== MRPL18 (mitochondrial ribosomal protein L18), Sus scrofa [A0A0R4J8D5] ==

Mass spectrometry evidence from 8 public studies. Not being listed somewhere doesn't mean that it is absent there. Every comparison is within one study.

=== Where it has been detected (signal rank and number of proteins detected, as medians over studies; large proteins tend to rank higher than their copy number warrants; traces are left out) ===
* left ventricle — #1900 of 5000 (1 study)
* right ventricle — #2200 of 5000 (1 study)
* pancreatic ductal organoids — #2900 of 8300 (1 study)
* left atrium — #2600 of 5200 (1 study)
* longissimus dorsi muscle — #2700 of 5100 (1 study)
* right atrium — #2800 of 5200 (1 study)
* liver — #2900 of 5600 (1 study)
* anterior pituitary cells — #3100 of 6400 (1 study)
* pancreas — #3500 of 6500 (2 studies, 3400 to 3500)
* pituitary gland — #4200 of 6400 (1 study)

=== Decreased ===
* 6 months vs 0 months old, large-body Lijiang pigs [longissimus dorsi muscle of large-body Lijiang pigs]: 1.9x (n=3)
* 6 months vs 0 months old, small-body Lijiang pigs [longissimus dorsi muscle of small-body Lijiang pigs]: 4.3x (n=3)